== 3,4-Dimethyl-2,5-bis(3,4,5-trimethoxyphenyl)oxolane ==

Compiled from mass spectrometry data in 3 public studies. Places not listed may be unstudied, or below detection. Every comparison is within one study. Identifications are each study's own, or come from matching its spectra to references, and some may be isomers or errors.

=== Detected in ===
  plant extract (Euphorbiaceae) | 1 study
  several tissues (Nyssa sinensis) | 1 study
  leaf (Piper) | 1 study
  plant tissue (Schisandra chinensis) | 1 study